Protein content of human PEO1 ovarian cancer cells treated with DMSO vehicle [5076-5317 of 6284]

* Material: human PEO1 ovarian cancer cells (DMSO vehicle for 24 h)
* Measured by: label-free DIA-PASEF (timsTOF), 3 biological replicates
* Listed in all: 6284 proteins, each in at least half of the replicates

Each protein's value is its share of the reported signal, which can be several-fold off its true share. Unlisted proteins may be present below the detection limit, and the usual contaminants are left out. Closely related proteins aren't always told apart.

| rank | gene | protein name | abundance (ppm) |
| --- | --- | --- | --- |
| 5076 | MGAT4B | Alpha-1,3-mannosyl-glycoprotein 4-beta-N-acetylglucosaminyltransferase B | 18 |
| 5077 | COPS7B | COP9 signalosome complex subunit 7b | 18 |
| 5078 | OPTN | Optineurin | 18 |
| 5079 | ANKHD1 | Ankyrin repeat and KH domain-containing protein 1 | 18 |
| 5080 | MYO19 | Unconventional myosin-XIX | 18 |
| 5081 | FHIP2A | FHF complex subunit HOOK interacting protein 2A | 18 |
| 5082 | HERPUD2 | Homocysteine-responsive endoplasmic reticulum-resident ubiquitin-like domain member 2 protein | 18 |
| 5083 | CEP295 | Centrosomal protein of 295 kDa | 18 |
| 5084 | CLMN | Calmin | 18 |
| 5085 | PRKRIP1 | PRKR-interacting protein 1 | 18 |
| 5086 | BTAF1 | TATA-binding protein-associated factor 172 | 18 |
| 5087 | FUCA1 | Tissue alpha-L-fucosidase | 17 |
| 5088 | WDR70 | WD repeat-containing protein 70 | 17 |
| 5089 | SMYD5 | Protein-lysine N-trimethyltransferase SMYD5 | 17 |
| 5090 | BCLAF3 | BCLAF1 and THRAP3 family member 3 | 17 |
| 5091 | TRAFD1 | TRAF-type zinc finger domain-containing protein 1 | 17 |
| 5092 | ARMC6 | Armadillo repeat-containing protein 6 | 17 |
| 5093 | RC3H1 | Roquin-1 | 17 |
| 5094 | MED11 | Mediator of RNA polymerase II transcription subunit 11 | 17 |
| 5095 | RABGGTB | Geranylgeranyl transferase type-2 subunit beta | 17 |
| 5096 | FRMD6 | FERM domain-containing protein 6 | 17 |
| 5097 | RNASEH1 | Ribonuclease H1 | 17 |
| 5098 | EFL1 | Elongation factor-like GTPase 1 | 17 |
| 5099 | THEM4 | Acyl-coenzyme A thioesterase THEM4 | 17 |
| 5100 | LRCH3 | DISP complex protein LRCH3 | 17 |
| 5101 | BLOC1S5 | Biogenesis of lysosome-related organelles complex 1 subunit 5 | 17 |
| 5102 | OGFOD1 | Prolyl 3-hydroxylase OGFOD1 | 17 |
| 5103 | CAMK1D | Calcium/calmodulin-dependent protein kinase type 1D | 17 |
| 5104 | BRD3 | Bromodomain-containing protein 3 | 17 |
| 5105 | MED9 | Mediator of RNA polymerase II transcription subunit 9 | 17 |
| 5106 | GALNS | N-acetylgalactosamine-6-sulfatase | 17 |
| 5107 | ELF1 | ETS-related transcription factor Elf-1 | 17 |
| 5108 | POLR2D | DNA-directed RNA polymerase II subunit RPB4 | 17 |
| 5109 | SLC30A5 | Proton-coupled zinc antiporter SLC30A5 | 17 |
| 5110 | METTL26 | Methyltransferase-like 26 | 17 |
| 5111 | NAPRT | Nicotinate phosphoribosyltransferase | 17 |
| 5112 | SNX13 | Sorting nexin-13 | 17 |
| 5113 | WDR41 | WD repeat-containing protein 41 | 17 |
| 5114 | CDK5RAP2 | CDK5 regulatory subunit-associated protein 2 | 17 |
| 5115 | SPRYD7 | SPRY domain-containing protein 7 | 17 |
| 5116 | DNASE1L1 | Deoxyribonuclease-1-like 1 | 17 |
| 5117 | C6orf120 | UPF0669 protein C6orf120 | 17 |
| 5118 | TK2 | Thymidine kinase 2, mitochondrial | 17 |
| 5119 | HMMR | Hyaluronan mediated motility receptor | 17 |
| 5120 | UCHL3 | Ubiquitin carboxyl-terminal hydrolase isozyme L3 | 17 |
| 5121 | CAMSAP3 | Calmodulin-regulated spectrin-associated protein 3 | 17 |
| 5122 | GABPA | GA-binding protein alpha chain | 17 |
| 5123 | GLT8D1 | Glycosyltransferase 8 domain-containing protein 1 | 17 |
| 5124 | POMGNT2 | Protein O-linked-mannose beta-1,4-N-acetylglucosaminyltransferase 2 | 17 |
| 5125 | SERPINI1 | Neuroserpin | 17 |
| 5126 | PPTC7 | Protein phosphatase PTC7 homolog | 17 |
| 5127 | INPPL1 | Phosphatidylinositol 3,4,5-trisphosphate 5-phosphatase 2 | 17 |
| 5128 | SIRT7 | NAD-dependent protein deacetylase sirtuin-7 | 17 |
| 5129 | DNLZ | DNL-type zinc finger protein | 17 |
| 5130 | MEIS2 | Homeobox protein Meis2 | 17 |
| 5131 | NFKBIE | NF-kappa-B inhibitor epsilon | 17 |
| 5132 | SRGAP1 | SLIT-ROBO Rho GTPase-activating protein 1 | 17 |
| 5133 | TMCC3 | Transmembrane and coiled-coil domain protein 3 | 17 |
| 5134 | UBL3 | Ubiquitin-like protein 3 | 17 |
| 5135 | PDCD2 | Programmed cell death protein 2 | 17 |
| 5136 | RNF126 | E3 ubiquitin-protein ligase RNF126 | 17 |
| 5137 | ASCC1 | Activating signal cointegrator 1 complex subunit 1 | 17 |
| 5138 | ASPHD2 | Aspartate beta-hydroxylase domain-containing protein 2 | 17 |
| 5139 | NKIRAS2 | NF-kappa-B inhibitor-interacting Ras-like protein 2 | 17 |
| 5140 | EPB41L1 | Band 4.1-like protein 1 | 17 |
| 5141 | MSRB2 | Methionine-R-sulfoxide reductase B2, mitochondrial | 17 |
| 5142 | GALNT4 | Polypeptide N-acetylgalactosaminyltransferase 4 | 17 |
| 5143 | MCC | Colorectal mutant cancer protein | 17 |
| 5144 | HLA-E | HLA class I histocompatibility antigen, alpha chain E | 17 |
| 5145 | MVK | Mevalonate kinase | 17 |
| 5146 | XPR1 | Solute carrier family 53 member 1 | 17 |
| 5147 | EP300 | Histone acetyltransferase p300 | 17 |
| 5148 | STAT2 | Signal transducer and activator of transcription 2 | 17 |
| 5149 | CIZ1 | Cip1-interacting zinc finger protein | 17 |
| 5150 | NEK9 | Serine/threonine-protein kinase Nek9 | 17 |
| 5151 | SV2A | Synaptic vesicle glycoprotein 2A | 17 |
| 5152 | MTRF1L | Peptide chain release factor 1-like, mitochondrial | 17 |
| 5153 | TDRD3 | Tudor domain-containing protein 3 | 17 |
| 5154 | ZC3H7A | Zinc finger CCCH domain-containing protein 7A | 17 |
| 5155 | SIRT6 | NAD-dependent protein deacylase sirtuin-6 | 17 |
| 5156 | CHTF18 | Chromosome transmission fidelity protein 18 homolog | 17 |
| 5157 | TMEM14C | Transmembrane protein 14C | 17 |
| 5158 | MAPRE2 | Microtubule-associated protein RP/EB family member 2 | 17 |
| 5159 | RICTOR | Rapamycin-insensitive companion of mTOR | 17 |
| 5160 | EPS15 | Epidermal growth factor receptor substrate 15 | 17 |
| 5161 | DDX20 | Probable ATP-dependent RNA helicase DDX20 | 17 |
| 5162 | GPN1 | GPN-loop GTPase 1 | 17 |
| 5163 | ARAF | Serine/threonine-protein kinase A-Raf | 17 |
| 5164 | ILKAP | Integrin-linked kinase-associated serine/threonine phosphatase 2C | 17 |
| 5165 | CDC42BPA | Serine/threonine-protein kinase MRCK alpha | 17 |
| 5166 | ITGB6 | Integrin beta-6 | 17 |
| 5167 | FASTKD1 | FAST kinase domain-containing protein 1, mitochondrial | 17 |
| 5168 | REEP3 | Receptor expression-enhancing protein 3 | 17 |
| 5169 | KCT2 | Keratinocyte-associated transmembrane protein 2 | 17 |
| 5170 | ATP1A3 | Sodium/potassium-transporting ATPase subunit alpha-3 | 17 |
| 5171 | TYW3 | tRNA wybutosine-synthesizing protein 3 homolog | 17 |
| 5172 | RBBP9 | Serine hydrolase RBBP9 | 16 |
| 5173 | WASF1 | Actin-binding protein WASF1 | 16 |
| 5174 | ZDHHC6 | Palmitoyltransferase ZDHHC6 | 16 |
| 5175 | PRKAR2A | cAMP-dependent protein kinase type II-alpha regulatory subunit | 16 |
| 5176 | CHD9 | Chromodomain-helicase-DNA-binding protein 9 | 16 |
| 5177 | NEU1 | Sialidase-1 | 16 |
| 5178 | TMEM192 | Transmembrane protein 192 | 16 |
| 5179 | IL13RA1 | Interleukin-13 receptor subunit alpha-1 | 16 |
| 5180 | NR2F1 | COUP transcription factor 1 | 16 |
| 5181 | MAPK8 | Mitogen-activated protein kinase 8 | 16 |
| 5182 | PSMB7 | Proteasome subunit beta type-7 | 16 |
| 5183 | SRGAP2 | SLIT-ROBO Rho GTPase-activating protein 2 | 16 |
| 5184 | CTDSP1 | Carboxy-terminal domain RNA polymerase II polypeptide A small phosphatase 1 | 16 |
| 5185 | ANKRD52 | Serine/threonine-protein phosphatase 6 regulatory ankyrin repeat subunit C | 16 |
| 5186 | KDM3B | Lysine-specific demethylase 3B | 16 |
| 5187 | IFIT1 | Antiviral innate immune response effector IFIT1 | 16 |
| 5188 | BRAF | Serine/threonine-protein kinase B-raf | 16 |
| 5189 | NAGLU | Alpha-N-acetylglucosaminidase | 16 |
| 5190 | FBXO22 | F-box only protein 22 | 16 |
| 5191 | CASP3 | Caspase-3 | 16 |
| 5192 | LYPLAL1 | Lysophospholipase-like protein 1 | 16 |
| 5193 | ZC3HAV1L | Zinc finger CCCH-type antiviral protein 1-like | 16 |
| 5194 | APIP | Methylthioribulose-1-phosphate dehydratase | 16 |
| 5195 | UBA5 | Ubiquitin-like modifier-activating enzyme 5 | 16 |
| 5196 | ISG15 | Ubiquitin-like protein ISG15 | 16 |
| 5197 | RPS19BP1 | Active regulator of SIRT1 | 16 |
| 5198 | PPP6R1 | Serine/threonine-protein phosphatase 6 regulatory subunit 1 | 16 |
| 5199 | PEX5 | Peroxisomal targeting signal 1 receptor | 16 |
| 5200 | NID1 | Nidogen-1 | 16 |
| 5201 | TLK2 | Serine/threonine-protein kinase tousled-like 2 | 16 |
| 5202 | TCTN3 | Tectonic-3 | 16 |
| 5203 | ZNHIT6 | Box C/D snoRNA protein 1 | 16 |
| 5204 | MICB | MHC class I polypeptide-related sequence B | 16 |
| 5205 | DHX40 | Probable ATP-dependent RNA helicase DHX40 | 16 |
| 5206 | SOWAHC | Ankyrin repeat domain-containing protein SOWAHC | 16 |
| 5207 | CASP6 | Caspase-6 | 16 |
| 5208 | BUB1 | Mitotic checkpoint serine/threonine-protein kinase BUB1 | 16 |
| 5209 | FAM83B | Protein FAM83B | 16 |
| 5210 | TTC27 | Tetratricopeptide repeat protein 27 | 16 |
| 5211 | ACOT1 | Acyl-coenzyme A thioesterase 1 | 16 |
| 5212 | NCAPH2 | Condensin-2 complex subunit H2 | 16 |
| 5213 | AMACR | Alpha-methylacyl-CoA racemase | 16 |
| 5214 | OTUD7B | OTU domain-containing protein 7B | 16 |
| 5215 | FAM114A2 | Protein FAM114A2 | 16 |
| 5216 | KIF3A | Kinesin-like protein KIF3A | 16 |
| 5217 | NFKBIL1 | NF-kappa-B inhibitor-like protein 1 | 16 |
| 5218 | TTYH3 | Protein tweety homolog 3 | 16 |
| 5219 | POGLUT2 | Protein O-glucosyltransferase 2 | 16 |
| 5220 | TMEM120B | Transmembrane protein 120B | 16 |
| 5221 | PIN4 | Peptidyl-prolyl cis-trans isomerase NIMA-interacting 4 | 16 |
| 5222 | PLSCR1 | Phospholipid scramblase 1 | 16 |
| 5223 | SEMA3C | Semaphorin-3C | 16 |
| 5224 | PITPNA | Phosphatidylinositol transfer protein alpha isoform | 16 |
| 5225 | DCAF11 | DDB1- and CUL4-associated factor 11 | 16 |
| 5226 | TMEM30B | Cell cycle control protein 50B | 16 |
| 5227 | OXNAD1 | Oxidoreductase NAD-binding domain-containing protein 1 | 16 |
| 5228 | CHCHD2 | Coiled-coil-helix-coiled-coil-helix domain-containing protein 2 | 16 |
| 5229 | NDUFC1 | NADH dehydrogenase [ubiquinone] 1 subunit C1, mitochondrial | 16 |
| 5230 | ITM2B | Integral membrane protein 2B | 16 |
| 5231 | RLIG1 | RNA ligase 1 | 16 |
| 5232 | PARP4 | Protein mono-ADP-ribosyltransferase PARP4 | 16 |
| 5233 | DRAP1 | Dr1-associated corepressor | 16 |
| 5234 | URI1 | Unconventional prefoldin RPB5 interactor 1 | 16 |
| 5235 | LAYN | Layilin | 16 |
| 5236 | RAD9A | Cell cycle checkpoint control protein RAD9A | 16 |
| 5237 | BSCL2 | Seipin | 16 |
| 5238 | ZBTB21 | Zinc finger and BTB domain-containing protein 21 | 16 |
| 5239 | SFXN5 | Sideroflexin-5 | 16 |
| 5240 | C1orf43 | Protein C1orf43 | 16 |
| 5241 | UBE2V1 | Ubiquitin-conjugating enzyme E2 variant 1 | 16 |
| 5242 | MICOS10 | MICOS complex subunit MIC10 | 16 |
| 5243 | SIN3B | Paired amphipathic helix protein Sin3b | 16 |
| 5244 | FAIM | Fas apoptotic inhibitory molecule 1 | 16 |
| 5245 | AIF1L | Allograft inflammatory factor 1-like | 16 |
| 5246 | RIPK1 | Receptor-interacting serine/threonine-protein kinase 1 | 16 |
| 5247 | ANKS1A | Ankyrin repeat and SAM domain-containing protein 1A | 16 |
| 5248 | PPP2R5D | Serine/threonine-protein phosphatase 2A 56 kDa regulatory subunit delta isoform | 16 |
| 5249 | PYCARD | Apoptosis-associated speck-like protein containing a CARD | 16 |
| 5250 | SIPA1L3 | Signal-induced proliferation-associated 1-like protein 3 | 16 |
| 5251 | CPM | Carboxypeptidase M | 16 |
| 5252 | TRMT2A | tRNA (uracil-5-)-methyltransferase homolog A | 16 |
| 5253 | SNX8 | Sorting nexin-8 | 16 |
| 5254 | SHB | SH2 domain-containing adapter protein B | 16 |
| 5255 | BROX | BRO1 domain-containing protein BROX | 16 |
| 5256 | TUBGCP3 | Gamma-tubulin complex component 3 | 16 |
| 5257 | PATZ1 | POZ-, AT hook-, and zinc finger-containing protein 1 | 16 |
| 5258 | CC2D1B | Coiled-coil and C2 domain-containing protein 1B | 16 |
| 5259 | TMEM222 | Transmembrane protein 222 | 16 |
| 5260 | ABI2 | Abl interactor 2 | 16 |
| 5261 | ELP2 | Elongator complex protein 2 | 16 |
| 5262 | FBXO17 | F-box only protein 17 | 16 |
| 5263 | BNC2 | Zinc finger protein basonuclin-2 | 16 |
| 5264 | RASA1 | Ras GTPase-activating protein 1 | 16 |
| 5265 | HMG20B | SWI/SNF-related matrix-associated actin-dependent regulator of chromatin subfamily E member 1-related | 16 |
| 5266 | TANC2 | Protein TANC2 | 16 |
| 5267 | HGFAC | Hepatocyte growth factor activator serine protease | 16 |
| 5268 | PLA2G4A | Cytosolic phospholipase A2 | 16 |
| 5269 | WIPI2 | WD repeat domain phosphoinositide-interacting protein 2 | 16 |
| 5270 | MRFAP1 | MORF4 family-associated protein 1 | 16 |
| 5271 | FOXRED2 | FAD-dependent oxidoreductase domain-containing protein 2 | 16 |
| 5272 | BLM | RecQ-like DNA helicase BLM | 16 |
| 5273 | MYLK | Myosin light chain kinase, smooth muscle | 16 |
| 5274 | SHPK | Sedoheptulokinase | 16 |
| 5275 | SNX19 | Sorting nexin-19 | 16 |
| 5276 | ABCG2 | Broad substrate specificity ATP-binding cassette transporter ABCG2 | 16 |
| 5277 | PIGA | Phosphatidylinositol N-acetylglucosaminyltransferase subunit A | 16 |
| 5278 | SBNO1 | Protein strawberry notch homolog 1 | 16 |
| 5279 | ASPSCR1 | Tether containing UBX domain for GLUT4 | 16 |
| 5280 | UIMC1 | BRCA1-A complex subunit RAP80 | 16 |
| 5281 | PRKAA2 | 5'-AMP-activated protein kinase catalytic subunit alpha-2 | 16 |
| 5282 | CHEK1 | Serine/threonine-protein kinase Chk1 | 16 |
| 5283 | WRAP73 | WD repeat-containing protein WRAP73 | 16 |
| 5284 | RABGAP1 | Rab GTPase-activating protein 1 | 16 |
| 5285 | SBDS | Ribosome maturation protein SBDS | 16 |
| 5286 | HEXIM1 | Protein HEXIM1 | 16 |
| 5287 | RAD51 | DNA repair protein RAD51 homolog 1 | 16 |
| 5288 | PRMT3 | Protein arginine N-methyltransferase 3 | 16 |
| 5289 | RPIA | Ribose-5-phosphate isomerase | 16 |
| 5290 | PARP14 | Protein mono-ADP-ribosyltransferase PARP14 | 16 |
| 5291 | CASP7 | Caspase-7 | 16 |
| 5292 | MLPH | Melanophilin | 16 |
| 5293 | CHSY1 | Chondroitin sulfate synthase 1 | 16 |
| 5294 | ARK2N | Protein ARK2N | 15 |
| 5295 | COG6 | Conserved oligomeric Golgi complex subunit 6 | 15 |
| 5296 | DHRS2 | Dehydrogenase/reductase SDR family member 2, mitochondrial | 15 |
| 5297 | TAOK3 | Serine/threonine-protein kinase TAO3 | 15 |
| 5298 | PAXX | Protein PAXX | 15 |
| 5299 | TIMM22 | Mitochondrial import inner membrane translocase subunit Tim22 | 15 |
| 5300 | ADGRG6 | Adhesion G-protein coupled receptor G6 | 15 |
| 5301 | MIB1 | E3 ubiquitin-protein ligase MIB1 | 15 |
| 5302 | PHLDB1 | Pleckstrin homology-like domain family B member 1 | 15 |
| 5303 | YRDC | Threonylcarbamoyl-AMP synthase | 15 |
| 5304 | RAB24 | Ras-related protein Rab-24 | 15 |
| 5305 | DHPS | Deoxyhypusine synthase | 15 |
| 5306 | MFSD1 | Lysosomal dipeptide transporter MFSD1 | 15 |
| 5307 | ATXN2 | Ataxin-2 | 15 |
| 5308 | ITGB8 | Integrin beta-8 | 15 |
| 5309 | POTEKP | Putative beta-actin-like protein 3 | 15 |
| 5310 | PRSS8 | Prostasin | 15 |
| 5311 | DEDD | Death effector domain-containing protein | 15 |
| 5312 | BCL9L | B-cell CLL/lymphoma 9-like protein | 15 |
| 5313 | ANAPC2 | Anaphase-promoting complex subunit 2 | 15 |
| 5314 | PAXIP1 | PAX-interacting protein 1 | 15 |
| 5315 | CMC2 | COX assembly mitochondrial protein 2 homolog | 15 |
| 5316 | TBC1D2 | TBC1 domain family member 2A | 15 |
| 5317 | MTFR1 | Mitochondrial fission regulator 1 | 15 |